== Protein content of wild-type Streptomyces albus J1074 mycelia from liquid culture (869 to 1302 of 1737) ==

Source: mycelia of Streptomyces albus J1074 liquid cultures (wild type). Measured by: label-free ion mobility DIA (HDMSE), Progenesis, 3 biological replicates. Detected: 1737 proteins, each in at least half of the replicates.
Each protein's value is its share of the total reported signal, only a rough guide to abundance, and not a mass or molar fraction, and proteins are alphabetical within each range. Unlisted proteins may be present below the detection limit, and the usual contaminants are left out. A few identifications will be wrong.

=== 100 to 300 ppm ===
Gene or accession	Description
atpE	
bldD	
cobA	
galE	
glmS	
glpK	
hpnC	
ispG	
lexA	
lipB	
npdG	
nudC	
pdxT	
pknB	
prfA	
pstS	
ribD	
rplM	
ruvB	
scpA	
sepF	
treZ	
trpC	
trpD	
tsaD	
tsaE	
WP_003946497.1	type I polyketide synthase
WP_003946521.1	glycosyltransferase family 1 protein
WP_003946540.1	GDP-mannose 4_6-dehydratase
WP_003946662.1	radical SAM protein
WP_003946767.1	response regulator
WP_003946792.1	DUF1727 domain-containing protein
WP_003946793.1	glutamine amidotransferase
WP_003946924.1	bifunctional nuclease family protein
WP_003946941.1	acetoacetate--CoA ligase
WP_003947011.1	methionyl-tRNA formyltransferase
WP_003947021.1	DNA-directed RNA polymerase subunit omega
WP_003947067.1	phosphatidylinositol mannoside acyltransferase
WP_003947105.1	glycerophosphodiester phosphodiesterase
WP_003947123.1	N-acetyl-gamma-glutamyl-phosphate reductase
WP_003947197.1	peptidyl-prolyl cis-trans isomerase
WP_003947212.1	response regulator transcription factor
WP_003947255.1	SDR family oxidoreductase
WP_003947321.1	hypothetical protein
WP_003947351.1	tetratricopeptide repeat protein
WP_003947361.1	hypothetical protein
WP_003947427.1	DsbA family oxidoreductase
WP_003947452.1	transketolase
WP_003947499.1	class I SAM-dependent methyltransferase
WP_003947501.1	lytic transglycosylase domain-containing protein
WP_003947535.1	tryptophan synthase subunit alpha
WP_003947583.1	UDP-N-acetylmuramoyl-L-alanine--D-glutamate ligase
WP_003947666.1	DUF3043 domain-containing protein
WP_003947759.1	biliverdin-producing heme oxygenase
WP_003947795.1	Nif3-like dinuclear metal center hexameric protein
WP_003947805.1	acyl-CoA dehydrogenase
WP_003947822.1	antibiotic biosynthesis monooxygenase
WP_003947876.1	NADP-dependent oxidoreductase
WP_003947931.1	NAD(P)H-dependent oxidoreductase
WP_003947975.1	6-phospho-beta-glucosidase
WP_003948031.1	DUF2344 domain-containing protein
WP_003948054.1	GNAT family N-acetyltransferase
WP_003948063.1	DSBA oxidoreductase
WP_003948361.1	phospho-sugar mutase
WP_003948475.1	LacI family transcriptional regulator
WP_003948551.1	succinate-semialdehyde dehydrogenase (NADP(+))
WP_003948695.1	2-oxoacid:ferredoxin oxidoreductase subunit beta
WP_003948736.1	NADH-quinone oxidoreductase subunit B
WP_003948739.1	geranylgeranyl reductase family protein
WP_003948741.1	demethylmenaquinone methyltransferase
WP_003948817.1	GNAT family N-acetyltransferase
WP_003948890.1	Lsr2 family protein
WP_003948896.1	carboxylating nicotinate-nucleotide diphosphorylase
WP_003948898.1	pantoate--beta-alanine ligase
WP_003948921.1	serine hydrolase
WP_003949031.1	asparaginase
WP_003949045.1	DUF2993 domain-containing protein
WP_003949174.1	DUF3151 domain-containing protein
WP_003949247.1	phosphoribosyltransferase
WP_003949263.1	MarR family transcriptional regulator
WP_003949314.1	serine/threonine protein kinase
WP_003949340.1	penicillin-binding protein 2
WP_003949344.1	aminodeoxychorismate/anthranilate synthase component II
WP_003949427.1	MarR family transcriptional regulator
WP_003949461.1	SCO family protein
WP_003949547.1	DEAD/DEAH box helicase
WP_003949628.1	GatB/YqeY domain-containing protein
WP_003949661.1	ATP-binding protein
WP_003949662.1	hypothetical protein
WP_003949719.1	acyl-CoA synthetase
WP_003949758.1	hypothetical protein
WP_003949801.1	PPOX class F420-dependent oxidoreductase
WP_003949806.1	HlyC/CorC family transporter
WP_003949831.1	amino acid adenylation domain-containing protein
WP_003949885.1	STAS domain-containing protein
WP_003949938.1	hypothetical protein
WP_003949948.1	SIS domain-containing protein
WP_003950022.1	1_4-dihydroxy-6-naphthoate synthase
WP_003950053.1	daunorubicin resistance protein DrrA family ABC transporter ATP-binding protein
WP_003950062.1	ATP-binding protein
WP_003950081.1	citrate synthase 2
WP_003950090.1	ABC transporter ATP-binding protein
WP_003950257.1	DUF1330 domain-containing protein
WP_003950358.1	ABC transporter permease
WP_003950383.1	allantoate amidohydrolase
WP_003950390.1	response regulator transcription factor
WP_003950468.1	hypothetical protein
WP_003950514.1	beta-N-acetylhexosaminidase
WP_003950518.1	molybdopterin-dependent oxidoreductase
WP_003950604.1	glycosyltransferase
WP_003950653.1	dipeptide ABC transporter ATP-binding protein
WP_003950655.1	S9 family peptidase
WP_003950681.1	DNA-3-methyladenine glycosylase I
WP_003950699.1	suppressor of fused domain protein
WP_003950712.1	alpha/beta hydrolase
WP_003950763.1	cytochrome P450
WP_003950764.1	ribonucleotide-diphosphate reductase subunit beta
WP_003950779.1	diacylglycerol kinase
WP_003950821.1	response regulator transcription factor
WP_003950828.1	TetR/AcrR family transcriptional regulator
WP_003950872.1	threonylcarbamoyl-AMP synthase
WP_003950915.1	MarR family transcriptional regulator
WP_003950939.1	6-phosphofructokinase
WP_003950991.1	enhanced serine sensitivity protein SseB
WP_003951042.1	branched-chain amino acid aminotransferase
WP_003951073.1	DUF742 domain-containing protein
WP_003951077.1	hypothetical protein
WP_003951315.1	DNA topoisomerase IV subunit A
WP_003951327.1	VOC family protein
WP_003951333.1	ferrochelatase
WP_003951509.1	FadR family transcriptional regulator
WP_003951533.1	ATP/GTP-binding protein
WP_003951591.1	peptidyl-tRNA hydrolase
WP_003951598.1	isocitrate lyase/phosphoenolpyruvate mutase family protein
WP_003951602.1	UDP-N-acetylmuramate--L-alanine ligase
WP_003951613.1	hypothetical protein
WP_003951626.1	ABC transporter substrate-binding protein
WP_003951706.1	catalase
WP_003951894.1	CoA ester lyase
WP_003952077.1	CDP-alcohol phosphatidyltransferase family protein
WP_003952170.1	DUF3516 domain-containing protein
WP_003952283.1	AAA family ATPase
WP_008403607.1	bifunctional uroporphyrinogen-III C-methyltransferase/uroporphyrinogen-III synthase
WP_008405340.1	acyl-CoA dehydrogenase
WP_008405627.1	cyclase family protein
WP_008405666.1	isoprenyl transferase
WP_008405868.1	ABC transporter substrate-binding protein
WP_008406655.1	sulfurtransferase
WP_008407710.1	hypothetical protein
WP_008408824.1	WYL domain-containing protein
WP_008408825.1	WYL domain-containing protein
WP_008409004.1	hypothetical protein
WP_008409397.1	hypothetical protein
WP_008409490.1	proteasome accessory factor PafA2
WP_008409519.1	DUF3090 domain-containing protein
WP_008409808.1	GNAT family N-acetyltransferase
WP_008410677.1	hypothetical protein
WP_008411127.1	NAD(P)H-quinone dehydrogenase
WP_008411150.1	TetR/AcrR family transcriptional regulator
WP_008411828.1	ParB/RepB/Spo0J family partition protein
WP_008411895.1	rod shape-determining protein
WP_008413051.1	cytochrome P450
WP_008415028.1	TetR/AcrR family transcriptional regulator
WP_010636562.1	bifunctional (p)ppGpp synthetase/guanosine-3'_5'-bis(diphosphate) 3'-pyrophosphohydrolase
WP_010642676.1	DUF3618 domain-containing protein
WP_010643325.1	hypothetical protein
WP_010644563.1	Stp1/IreP family PP2C-type Ser/Thr phosphatase
WP_015506674.1	TetR/AcrR family transcriptional regulator
WP_015507145.1	periplasmic-binding protein
WP_015507210.1	winged helix-turn-helix domain-containing protein
WP_015507219.1	coenzyme F420-0:L-glutamate ligase
WP_015507263.1	hypothetical protein
WP_015507403.1	GntR family transcriptional regulator
WP_015507419.1	helix-turn-helix domain-containing protein
WP_015507669.1	DUF2520 domain-containing protein
WP_015507682.1	DUF3558 domain-containing protein
WP_015507753.1	hypothetical protein
WP_015507853.1	beta-glucosidase
WP_015507878.1	FHA domain-containing protein
WP_015507918.1	2-polyprenyl-6-methoxyphenol hydroxylase-related FAD-dependent oxidoreductase
WP_015507919.1	amylo-alpha-1_6-glucosidase
WP_015507928.1	ABC transporter ATP-binding protein
WP_015507975.1	hypothetical protein
WP_015507986.1	extracellular solute-binding protein
WP_015507994.1	glutamine synthetase
WP_015508013.1	aminotransferase class V-fold PLP-dependent enzyme
WP_015508069.1	threonine-phosphate decarboxylase
WP_015508082.1	FHA domain-containing protein
WP_015508159.1	DsbA family protein
WP_015508162.1	HIT domain-containing protein
WP_015508225.1	hypothetical protein
WP_015508329.1	LuxR family transcriptional regulator
WP_015508330.1	LuxR family transcriptional regulator
WP_018469463.1	SpoIIE family protein phosphatase
WP_026048250.1	NUDIX hydrolase
WP_030308802.1	phosphatase
WP_030770559.1	threonine synthase
WP_037630235.1	glycerate kinase
WP_041826589.1	HAMP domain-containing protein
WP_050777404.1	serine hydrolase
WP_075987617.1	FHA domain-containing protein
WP_078485250.1	SDR family oxidoreductase
WP_078485251.1	DEAD/DEAH box helicase
WP_078485278.1	DeoR/GlpR transcriptional regulator
WP_086014577.1	hypothetical protein
xylB	
yidC	
yvcK	

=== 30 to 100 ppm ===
Id	Name
argF	
ccrA	
ctaD	
cysD	
ectB	
greA	
hemG	
hisF	
hrpA	
ilvD	
ilvN	
manA	
miaB	
mshD	
nagA	
ndgR	
otsB	
pabB	
panB	
pyrF	
pyrR	
rbfA	
recQ	
rimP	
rpe	
rplT	
rpsK	Small ribosomal subunit protein uS11
rsmD	
rsmI	
sodN	
thpD	
tilS	
tsaB	
WP_003946448.1	3-keto-5-aminohexanoate cleavage protein
WP_003946494.1	hypothetical protein
WP_003946500.1	acyl carrier protein
WP_003946505.1	2Fe-2S iron-sulfur cluster binding domain-containing protein
WP_003946516.1	aminotransferase class IV family protein
WP_003946522.1	DegT/DnrJ/EryC1/StrS family aminotransferase
WP_003946523.1	cytochrome P450
WP_003946735.1	DNA-binding protein
WP_003946794.1	6-phosphofructokinase
WP_003946983.1	phosphoribosyl-ATP diphosphatase
WP_003946985.1	bifunctional 3_4-dihydroxy-2-butanone-4-phosphate synthase/GTP cyclohydrolase II
WP_003946997.1	FAD-dependent oxidoreductase
WP_003947026.1	quinone-dependent dihydroorotate dehydrogenase
WP_003947029.1	dihydroorotase
WP_003947047.1	replication-associated recombination protein A
WP_003947066.1	glycosyltransferase family 4 protein
WP_003947160.1	SseB family protein
WP_003947176.1	5'-3' exonuclease
WP_003947198.1	FKBP-type peptidyl-prolyl cis-trans isomerase
WP_003947208.1	hypothetical protein
WP_003947252.1	acyl-CoA dehydrogenase
WP_003947265.1	MaoC family dehydratase
WP_003947267.1	zinc-binding dehydrogenase
WP_003947328.1	hypothetical protein
WP_003947403.1	ABC-F family ATP-binding cassette domain-containing protein
WP_003947437.1	SUF system NifU family Fe-S cluster assembly protein
WP_003947444.1	ABC transporter ATP-binding protein
WP_003947469.1	maleylpyruvate isomerase family mycothiol-dependent enzyme
WP_003947496.1	PAC2 family protein
WP_003947566.1	dienelactone hydrolase
WP_003947624.1	SRPBCC family protein
WP_003947655.1	carbohydrate kinase family protein
WP_003947772.1	Gfo/Idh/MocA family oxidoreductase
WP_003947780.1	propionyl-CoA synthetase
WP_003947895.1	deoxyguanosinetriphosphate triphosphohydrolase
WP_003947900.1	FAD-dependent oxidoreductase
WP_003947933.1	methyltransferase domain-containing protein
WP_003947966.1	
WP_003947988.1	16S rRNA (uracil(1498)-N(3))-methyltransferase
WP_003948015.1	nicotinate-nucleotide adenylyltransferase
WP_003948124.1	helix-turn-helix domain-containing protein
WP_003948151.1	thiamine pyrophosphate-binding protein
WP_003948173.1	hypothetical protein
WP_003948196.1	oligoribonuclease
WP_003948336.1	hypothetical protein
WP_003948339.1	ABC transporter ATP-binding protein
WP_003948359.1	gamma-glutamylcyclotransferase
WP_003948391.1	PadR family transcriptional regulator
WP_003948394.1	cytidine deaminase
WP_003948408.1	amidohydrolase
WP_003948460.1	2'-5' RNA ligase family protein
WP_003948570.1	LysR family transcriptional regulator
WP_003948669.1	MaoC family dehydratase
WP_003948692.1	response regulator transcription factor
WP_003948756.1	hypothetical protein
WP_003948769.1	hypothetical protein
WP_003948807.1	TlpA family protein disulfide reductase
WP_003948897.1	L-aspartate oxidase
WP_003948920.1	membrane protein
WP_003948955.1	aldehyde dehydrogenase family protein
WP_003949025.1	helix-turn-helix domain-containing protein
WP_003949206.1	HIT family protein
WP_003949293.1	hypothetical protein
WP_003949319.1	potassium channel family protein
WP_003949332.1	DUF2252 domain-containing protein
WP_003949358.1	DNA-binding protein
WP_003949397.1	alanine racemase
WP_003949433.1	cupin domain-containing protein
WP_003949525.1	hypothetical protein
WP_003949634.1	RidA family protein
WP_003949635.1	hypothetical protein
WP_003949843.1	L-2_4-diaminobutyric acid acetyltransferase
WP_003949913.1	helix-turn-helix transcriptional regulator
WP_003949956.1	cold-shock protein
WP_003950085.1	metal-dependent transcriptional regulator
WP_003950096.1	hypothetical protein
WP_003950194.1	1_2-phenylacetyl-CoA epoxidase subunit B
WP_003950196.1	3-hydroxyacyl-CoA dehydrogenase family protein
WP_003950221.1	FmdB family transcriptional regulator
WP_003950330.1	LuxR family transcriptional regulator
WP_003950395.1	membrane dipeptidase
WP_003950460.1	response regulator transcription factor
WP_003950510.1	DUF3039 domain-containing protein
WP_003950541.1	helix-turn-helix transcriptional regulator
WP_003950591.1	DEAD/DEAH box helicase
WP_003950593.1	hypothetical protein
WP_003950602.1	glycoside hydrolase family 6 protein
WP_003950620.1	decarboxylase
WP_003950691.1	hypothetical protein
WP_003950697.1	class I SAM-dependent methyltransferase
WP_003950726.1	dipeptidase
WP_003950733.1	AarF/ABC1/UbiB kinase family protein
WP_003950737.1	AIM24 family protein
WP_003950745.1	hypothetical protein
WP_003950772.1	carbohydrate ABC transporter permease
WP_003950801.1	class I SAM-dependent methyltransferase
WP_003950933.1	hypothetical protein
WP_003951062.1	hypothetical protein
WP_003951101.1	DUF177 domain-containing protein
WP_003951210.1	hypothetical protein
WP_003951261.1	response regulator transcription factor
WP_003951325.1	hypothetical protein
WP_003951344.1	SDR family oxidoreductase
WP_003951347.1	response regulator
WP_003951467.1	hypothetical protein
WP_003951480.1	bifunctional o-acetylhomoserine/o-acetylserine sulfhydrylase
WP_003951502.1	response regulator transcription factor
WP_003951585.1	FAD-dependent oxidoreductase
WP_003951595.1	PhoX family protein
WP_003951621.1	glutathione peroxidase
WP_003951654.1	MMPL family transporter
WP_003951792.1	sugar ABC transporter substrate-binding protein
WP_003951893.1	MaoC family dehydratase
WP_003952067.1	ABC-F family ATP-binding cassette domain-containing protein
WP_003952169.1	acyl-CoA thioesterase II
WP_003952255.1	GNAT family N-acetyltransferase
WP_003952265.1	aldolase
WP_003952292.1	NUDIX domain-containing protein
WP_008406356.1	SDR family oxidoreductase
WP_008407576.1	carbohydrate ABC transporter substrate-binding protein
WP_008407931.1	TetR/AcrR family transcriptional regulator
WP_008410190.1	DUF397 domain-containing protein
WP_008410350.1	aldehyde dehydrogenase family protein
WP_008413996.1	thiamine-phosphate kinase
WP_008414605.1	thioesterase
WP_008415737.1	RNA polymerase sigma factor SigF
WP_008415796.1	MarR family transcriptional regulator
WP_008415823.1	hypothetical protein
WP_008417684.1	hypothetical protein
WP_010636563.1	adenine phosphoribosyltransferase
WP_010637173.1	chorismate mutase
WP_010637874.1	TIGR03960 family B12-binding radical SAM protein
WP_010638286.1	response regulator transcription factor
WP_010638449.1	sigma-70 family RNA polymerase sigma factor
WP_010638720.1	hypothetical protein
WP_010640369.1	glycerophosphoryl diester phosphodiesterase
WP_010641724.1	bifunctional (p)ppGpp synthetase/guanosine-3'_5'-bis(diphosphate) 3'-pyrophosphohydrolase
WP_015506754.1	NAD(P)-binding protein
WP_015506859.1	TetR/AcrR family transcriptional regulator
WP_015506913.1	sensor histidine kinase
WP_015506956.1	LLM class flavin-dependent oxidoreductase
WP_015506970.1	class I SAM-dependent RNA methyltransferase
WP_015506972.1	TrkA family potassium uptake protein
WP_015507004.1	AAA family ATPase
WP_015507068.1	EAL domain-containing protein
WP_015507092.1	ATP-binding protein
WP_015507126.1	stress protein
WP_015507164.1	Gfo/Idh/MocA family oxidoreductase
WP_015507222.1	TIGR03089 family protein
WP_015507271.1	4-(cytidine 5'-diphospho)-2-C-methyl-D-erythritol kinase
WP_015507292.1	S-methyl-5'-thioadenosine phosphorylase
WP_015507322.1	tetratricopeptide repeat protein
WP_015507357.1	hypothetical protein
WP_015507414.1	ABC transporter substrate-binding protein
WP_015507463.1	MBL fold metallo-hydrolase
WP_015507529.1	serine hydrolase
WP_015507551.1	J domain-containing protein
WP_015507612.1	helix-turn-helix domain-containing protein
WP_015507688.1	cell division protein FtsK
WP_015507703.1	hypothetical protein
WP_015507769.1	hypothetical protein
WP_015507799.1	aldehyde dehydrogenase family protein
WP_015507811.1	Uma2 family endonuclease
WP_015507880.1	protein kinase
WP_015507891.1	ribose-5-phosphate isomerase
WP_015507940.1	EI24 domain-containing protein
WP_015508017.1	glycosyltransferase family 4 protein
WP_015508056.1	glucose-6-phosphate isomerase
WP_015508122.1	YchJ family protein
WP_015508174.1	RNA-binding Sun protein
WP_015508184.1	glycerophosphodiester phosphodiesterase
WP_015508210.1	NAD(P)-binding protein
WP_015508239.1	alpha-D-glucose phosphate-specific phosphoglucomutase
WP_015508250.1	SpoIIE family protein phosphatase
WP_015508278.1	metallophosphoesterase
WP_015508310.1	ABC transporter substrate-binding protein
WP_015508335.1	non-ribosomal peptide synthetase
WP_018469803.1	adenosine deaminase
WP_018894366.1	hypothetical protein
WP_023417316.1	co-chaperone GroES
WP_026048008.1	transcriptional repressor
WP_030308281.1	hypothetical protein
WP_030309183.1	tetratricopeptide repeat protein
WP_033238366.1	pyridoxamine 5'-phosphate oxidase family protein
WP_037629215.1	class I SAM-dependent methyltransferase
WP_037629606.1	helix-turn-helix transcriptional regulator
WP_041826601.1	hypothetical protein
WP_078485241.1	hypothetical protein
WP_086014539.1	ATP-binding cassette domain-containing protein
WP_086014566.1	succinate dehydrogenase hydrophobic membrane anchor subunit
WP_086014580.1	GntR family transcriptional regulator
WP_086015425.1	polyprenyl synthetase family protein
zapE	